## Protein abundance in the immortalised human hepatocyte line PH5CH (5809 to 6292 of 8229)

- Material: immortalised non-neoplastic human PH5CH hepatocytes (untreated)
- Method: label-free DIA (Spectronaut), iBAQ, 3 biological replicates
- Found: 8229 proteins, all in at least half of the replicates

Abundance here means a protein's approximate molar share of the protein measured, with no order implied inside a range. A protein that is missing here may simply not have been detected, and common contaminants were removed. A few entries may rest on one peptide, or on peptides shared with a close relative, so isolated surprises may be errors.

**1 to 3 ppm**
- ABCA6 [Q8N139]
- ACOT11 [Q8WXI4]
- ACSM2B [Q68CK6]
- ACTR8 [Q9H981]
- ADAM15 [Q13444]
- ADARB1 [P78563]
- AEBP2 [Q6ZN18]
- AFAP1L1 [Q8TED9]
- AGA [P20933]
- AGAP3 [Q96P47]
- AGGF1 [Q8N302]
- AGPAT3 [Q9NRZ7]
- ALAS1 [P13196]
- ALDH1A3 [P47895]
- ALKBH8 [Q96BT7]
- ALPP [P05187]
- AMIGO2 [Q86SJ2]
- ANKRD13A [Q8IZ07]
- ANKRD50 [Q9ULJ7]
- ANPEP [P15144]
- ANXA8L1 [Q5VT79]
- AP3B2 [Q13367]
- AP3M2 [P53677]
- AP4M1 [O00189]
- APEX2 [Q9UBZ4]
- ARAP3 [Q8WWN8]
- ARHGAP10 [A1A4S6]
- ARHGAP11A [Q6P4F7]
- ARHGAP45 [Q92619]
- ARHGEF35 [A5YM69]
- ARID4B [Q4LE39]
- ARMCX1 [Q9P291]
- ARSB [P15848]
- ASB1 [Q9Y576]
- ATAD2B [Q9ULI0]
- ATF6 [P18850]
- ATF7 [P17544]
- ATF7IP [Q6VMQ6]
- ATG2A [Q2TAZ0]
- ATN1 [P54259]
- ATP11A [P98196]
- AZI2 [Q9H6S1]
- B3GALT6 [Q96L58]
- BAG1 [Q99933]
- BANP [Q8N9N5]
- BAP1 [Q92560]
- BCL2L2 [Q92843]
- BHMT [Q93088]
- BLTP3A [Q6BDS2]
- BPTF [Q12830]
- BRD1 [O95696]
- BTD [P43251]
- C1GALT1C1 [Q96EU7]
- C2orf69 [Q8N8R5]
- C2orf76 [Q3KRA6]
- C6orf47 [O95873]
- C6orf89 [Q6UWU4]
- CACUL1 [Q86Y37]
- CADM1 [Q9BY67]
- CADPS2 [Q86UW7]
- CAMKK2 [Q96RR4]
- CARD10 [Q9BWT7]
- CARNMT1 [Q8N4J0]
- CASP4 [P49662]
- CAV2 [P51636]
- CCDC174 [Q6PII3]
- CCND1 [P24385]
- CCNL1 [Q9UK58]
- CD70 [P32970]
- CD99L2 [Q8TCZ2]
- CDA [P32320]
- CDC25C [P30307]
- CDC37L1 [Q7L3B6]
- CDC42BPA [Q5VT25]
- CDC7 [O00311]
- CDCA2 [Q69YH5]
- CDKN1B [P46527]
- CDKN2C [P42773]
- CELF2 [O95319]
- CENPP [Q6IPU0]
- CERS5 [Q8N5B7]
- CES2 [O00748]
- CFAP97 [Q9P2B7]
- CHCHD7 [Q9BUK0]
- CHD7 [Q9P2D1]
- CHIC2 [Q9UKJ5]
- CHKB [Q9Y259]
- CHPF2 [Q9P2E5]
- CHST3 [Q7LGC8]
- CIC [Q96RK0]
- CLK3 [P49761]
- CLN3 [Q13286]
- CLYBL [Q8N0X4]
- CMTM7 [Q96FZ5]
- CNEP1R1 [Q8N9A8]
- CNRIP1 [Q96F85]
- COL4A1 [P02462]
- COL5A1 [P20908]
- COMMD7 [Q86VX2]
- COMTD1 [Q86VU5]
- COQ3 [Q9NZJ6]
- COQ5 [Q5HYK3]
- CPQ [Q9Y646]
- CREG2 [Q8IUH2]
- CROT [Q9UKG9]
- CTCF [P49711]
- CTDSP1 [Q9GZU7]
- CUEDC1 [Q9NWM3]
- CYBC1 [Q9BQA9]
- CYGB [Q8WWM9]
- DCAF11 [Q8TEB1]
- DDX19B [Q9UMR2]
- DDX31 [Q9H8H2]
- DEF6 [Q9H4E7]
- DGKZ [Q13574]
- DIP2A [Q14689]
- DMAC2L [Q99766]
- DNAJC16 [Q9Y2G8]
- DNLZ [Q5SXM8]
- DNMT3A [Q9Y6K1]
- DPH6 [Q7L8W6]
- DUSP14 [O95147]
- DUSP22 [Q9NRW4]
- DVL1 [O14640]
- EFCAB14 [O75071]
- EIF2AK4 [Q9P2K8]
- ELMO1 [Q92556]
- ELP6 [Q0PNE2]
- EMC9 [Q9Y3B6]
- ENTPD6 [O75354]
- ENTR1 [Q96C92]
- EP300 [Q09472]
- EPB41L5 [Q9HCM4]
- EPHB4 [P54760]
- ETNK1 [Q9HBU6]
- ETV6 [P41212]
- EXD2 [Q9NVH0]
- EXOC6B [Q9Y2D4]
- EXTL2 [Q9UBQ6]
- F3 [P13726]
- FAM111A [Q96PZ2]
- FAM120B [Q96EK7]
- FAM168A [Q92567]
- FAM169A [Q9Y6X4]
- FAM184A [Q8NB25]
- FAM241A [Q8N8J7]
- FAM76B [Q5HYJ3]
- FAM8A1 [Q9UBU6]
- FANCD2 [Q9BXW9]
- FBRS [Q9HAH7]
- FBXO30 [Q8TB52]
- FCRLB [Q6BAA4]
- FMNL1 [O95466]
- FMNL3 [Q8IVF7]
- FOXA2 [Q9Y261]
- FOXJ3 [Q9UPW0]
- FOXP1 [Q9H334]
- FOXRED2 [Q8IWF2]
- FPGS [Q05932]
- FRMD4A [Q9P2Q2]
- FUCA1 [P04066]
- FUT11 [Q495W5]
- FZD6 [O60353]
- GABPB1 [Q06547]
- GALT [P07902]
- GATAD1 [Q8WUU5]
- GBP1 [P32455]
- GDA [Q9Y2T3]
- GDAP1 [Q8TB36]
- GDF6 [Q6KF10]
- GDPD1 [Q8N9F7]
- GLI2 [P10070]
- GNPTG [Q9UJJ9]
- GPS2 [Q13227]
- GRB7 [Q14451]
- GXYLT1 [Q4G148]
- HAUS7 [Q99871]
- HEATR5B [Q9P2D3]
- HEATR6 [Q6AI08]
- HPGD [P15428]
- HPS3 [Q969F9]
- HPSE [Q9Y251]
- HSP90AB2P [Q58FF8]
- HTRA1 [Q92743]
- HYCC1 [Q9BYI3]
- IFI30 [P13284]
- IFIT3 [O14879]
- IGFBP2 [P18065]
- IL16 [Q14005]
- ILRUN [Q9H6K1]
- INAVA [Q3KP66]
- INO80E [Q8NBZ0]
- INPP4A [Q96PE3]
- INPP5K [Q9BT40]
- INSL6 [Q9Y581]
- ISG20L2 [Q9H9L3]
- ITGA2 [P17301]
- ITGB1BP1 [O14713]
- ITPRID2 [P28290]
- ITPRIP [Q8IWB1]
- JCAD [Q9P266]
- KCTD10 [Q9H3F6]
- KCTD15 [Q96SI1]
- KDELR3 [O43731]
- KDM1B [Q8NB78]
- KDM5A [P29375]
- KDM5C [P41229]
- KHDC4 [Q7Z7F0]
- KIDINS220 [Q9ULH0]
- KIF20B [Q96Q89]
- KIF21A [Q7Z4S6]
- KIFAP3 [Q92845]
- KLHL7 [Q8IXQ5]
- KRIT1 [O00522]
- KRTCAP2 [Q8N6L1]
- KYAT1 [Q16773]
- LAMA5 [O15230]
- LAMB3 [Q13751]
- LAPTM4B [Q86VI4]
- LBH [Q53QV2]
- LDAH [Q9H6V9]
- LENG8 [Q96PV6]
- LGALS8 [O00214]
- LIN9 [Q5TKA1]
- LINC02877 [P0CE67]
- LPCAT3 [Q6P1A2]
- LPIN1 [Q14693]
- MACO1 [Q8N5G2]
- MAD2L1BP [Q15013]
- MAGED1 [Q9Y5V3]
- MANBAL [Q9NQG1]
- MAOA [P21397]
- MAP3K11 [Q16584]
- MAP7D2 [Q96T17]
- MAPKAP1 [Q9BPZ7]
- MATN3 [O15232]
- MCOLN1 [Q9GZU1]
- ME3 [Q16798]
- MED23 [Q9ULK4]
- MED28 [Q9H204]
- MED6 [O75586]
- MEN1 [O00255]
- METTL8 [Q9H825]
- MFGE8 [Q08431]
- MGAT4B [Q9UQ53]
- MGAT5 [Q09328]
- MICA [Q29983]
- MINK1 [Q8N4C8]
- MMP24OS [A0A0U1RRL7]
- MRS2 [Q9HD23]
- MTMR10 [Q9NXD2]
- MTMR14 [Q8NCE2]
- MTMR9 [Q96QG7]
- MTO1 [Q9Y2Z2]
- MTX3 [Q5HYI7]
- MYO5C [Q9NQX4]
- NAA38 [Q9BRA0]
- NABP2 [Q9BQ15]
- NAGPA [Q9UK23]
- NBAS [A2RRP1]
- NCOA3 [Q9Y6Q9]
- NDRG4 [Q9ULP0]
- NDST1 [P52848]
- NEPRO [Q6NW34]
- NF1 [P21359]
- NISCH [Q9Y2I1]
- NMES1 [Q9C002]
- NOVA2 [Q9UNW9]
- NSUN6 [Q8TEA1]
- NT5C3B [Q969T7]
- NTAQ1 [Q96HA8]
- NUDT22 [Q9BRQ3]
- ORC1 [Q13415]
- OSCP1 [Q8WVF1]
- OSTM1 [Q86WC4]
- OTUD5 [Q96G74]
- OTUD7B [Q6GQQ9]
- OXNAD1 [Q96HP4]
- OXSM [Q9NWU1]
- PANK3 [Q9H999]
- PAPOLG [Q9BWT3]
- PARP10 [Q53GL7]
- PATZ1 [Q9HBE1]
- PAXIP1 [Q6ZW49]
- PBLD [P30039]
- PCYOX1L [Q8NBM8]
- PDE4DIP [Q5VU43]
- PDE5A [O76074]
- PDK1 [Q15118]
- PEX13 [Q92968]
- PEX3 [P56589]
- PGS1 [Q32NB8]
- PHKA2 [P46019]
- PHKB [Q93100]
- PHLDA3 [Q9Y5J5]
- PHRF1 [Q9P1Y6]
- PI4KA [P42356]
- PI4KB [Q9UBF8]
- PIGG [Q5H8A4]
- PISD [Q9UG56]
- PLCD3 [Q8N3E9]
- PLEK2 [Q9NYT0]
- PLEKHA3 [Q9HB20]
- PLPP3 [O14495]
- PMS2CL [Q68D20]
- PNMA1 [Q8ND90]
- PNMA2 [Q9UL42]
- POLR3E [Q9NVU0]
- POLR3H [Q9Y535]
- PPP1R12B [O60237]
- PPP6R2 [O75170]
- PRMT7 [Q9NVM4]
- PRXL2B [Q8TBF2]
- PRXL2C [Q7RTV5]
- PTGES [O14684]
- PTP4A2 [Q12974]
- PTPRD [P23468]
- PTRH1 [Q86Y79]
- PUS7L [Q9H0K6]
- PYGM [P11217]
- PYROXD1 [Q8WU10]
- R3HCC1L [Q7Z5L2]
- RAB11FIP4 [Q86YS3]
- RAB28 [P51157]
- RAB3IP [Q96QF0]
- RABGAP1L [Q5R372]
- RALGAPB [Q86X10]
- RALGPS2 [Q86X27]
- RANBP6 [O60518]
- RBL1 [P28749]
- RBM23 [Q86U06]
- REC8 [O95072]
- RGL2 [O15211]
- RGN [Q15493]
- RIGI [O95786]
- RILPL1 [Q5EBL4]
- RIOK3 [O14730]
- RIPK4 [P57078]
- RMI1 [Q9H9A7]
- RMND1 [Q9NWS8]
- RNASEH1 [O60930]
- RNF11 [Q9Y3C5]
- RNF138 [Q8WVD3]
- RNF146 [Q9NTX7]
- RNF167 [Q9H6Y7]
- RNF187 [Q5TA31]
- RNF213 [Q63HN8]
- RNF7 [Q9UBF6]
- RUFY3 [Q7L099]
- SACS [Q9NZJ4]
- SAMD4A [Q9UPU9]
- SAP30 [O75446]
- SASS6 [Q6UVJ0]
- SBF1 [O95248]
- SBNO2 [Q9Y2G9]
- SCFD2 [Q8WU76]
- SCNM1 [Q9BWG6]
- SCOC [Q9UIL1]
- SDR39U1 [Q9NRG7]
- SEC11C [Q9BY50]
- SELENOO [Q9BVL4]
- SENP1 [Q9P0U3]
- SEPTIN1 [Q8WYJ6]
- SERPINB2 [P05120]
- SETDB2 [Q96T68]
- SEZ6L2 [Q6UXD5]
- SFXN2 [Q96NB2]
- SFXN4 [Q6P4A7]
- SGSH [P51688]
- SH3D19 [Q5HYK7]
- SHKBP1 [Q8TBC3]
- SIN3B [O75182]
- SIPA1L3 [O60292]
- SLC1A4 [P43007]
- SLC25A16 [P16260]
- SLC25A29 [Q8N8R3]
- SLC25A40 [Q8TBP6]
- SLC26A2 [P50443]
- SLC27A1 [Q6PCB7]
- SLC2A6 [Q9UGQ3]
- SLC4A7 [Q9Y6M7]
- SLC5A3 [P53794]
- SLC9A6 [Q92581]
- SMAD5 [Q99717]
- SMIM10L1 [P0DMW3]
- SMURF2 [Q9HAU4]
- SNAPC5 [O75971]
- SOS1 [Q07889]
- SPEN [Q96T58]
- SPRY4 [Q9C004]
- ST7 [Q9NRC1]
- STARD10 [Q9Y365]
- STC2 [O76061]
- STIL [Q15468]
- STIM2 [Q9P246]
- STING1 [Q86WV6]
- STK11IP [Q8N1F8]
- STYX [Q8WUJ0]
- SYNE1 [Q8NF91]
- SYNE2 [Q8WXH0]
- SYTL4 [Q96C24]
- SYVN1 [Q86TM6]
- TAOK2 [Q9UL54]
- TASOR2 [Q5VWN6]
- TBC1D2 [Q9BYX2]
- TBC1D2B [Q9UPU7]
- TBC1D7 [Q9P0N9]
- TCF3 [P15923]
- TDG [Q13569]
- TEFM [Q96QE5]
- TEX2 [Q8IWB9]
- TFPT [P0C1Z6]
- THADA [Q6YHU6]
- THBS4 [P35443]
- THEM4 [Q5T1C6]
- TIMELESS [Q9UNS1]
- TLK2 [Q86UE8]
- TLN2 [Q9Y4G6]
- TMEM119 [Q4V9L6]
- TMEM120A [Q9BXJ8]
- TMEM126B [Q8IUX1]
- TMEM179B [Q7Z7N9]
- TMEM222 [Q9H0R3]
- TMEM245 [Q9H330]
- TMEM50B [P56557]
- TNFRSF10A [O00220]
- TNRC6B [Q9UPQ9]
- TOP3B [O95985]
- TPBG [Q13641]
- TRAF6 [Q9Y4K3]
- TRIM14 [Q14142]
- TRMT61B [Q9BVS5]
- TRRAP [Q9Y4A5]
- TSEN54 [Q7Z6J9]
- TSPAN15 [O95858]
- TSPAN6 [O43657]
- TSPAN9 [O75954]
- TTC28 [Q96AY4]
- TULP3 [O75386]
- TWNK [Q96RR1]
- TXNL4A [P83876]
- TXNL4B [Q9NX01]
- UBE2F [Q969M7]
- UBOX5 [O94941]
- UNC119 [Q13432]
- UNK [Q9C0B0]
- USP1 [O94782]
- USP22 [Q9UPT9]
- USP25 [Q9UHP3]
- USP28 [Q96RU2]
- USP3 [Q9Y6I4]
- USP32 [Q8NFA0]
- VANGL1 [Q8TAA9]
- VARS2 [Q5ST30]
- VIPAS39 [Q9H9C1]
- VPS13C [Q709C8]
- VRK3 [Q8IV63]
- WDCP [Q9H6R7]
- WDR54 [Q9H977]
- WDR59 [Q6PJI9]
- WDR62 [O43379]
- WDR83 [Q9BRX9]
- WDR89 [Q96FK6]
- XPO6 [Q96QU8]
- XRCC3 [O43542]
- ZBTB7A [O95365]
- ZCCHC17 [Q9NP64]
- ZCCHC4 [Q9H5U6]
- ZDHHC13 [Q8IUH4]
- ZDHHC17 [Q8IUH5]
- ZDHHC3 [Q9NYG2]
- ZFAND3 [Q9H8U3]
- ZFHX4 [Q86UP3]
- ZFYVE1 [Q9HBF4]
- ZNF217 [O75362]
- ZNF318 [Q5VUA4]
- ZNF362 [Q5T0B9]
- ZNF439 [Q8NDP4]
- ZNF609 [O15014]
- ZNF629 [Q9UEG4]
- ZNF668 [Q96K58]
- ZNF687 [Q8N1G0]
- ZNF92 [Q03936]
- ZNG1B [Q8IUF1]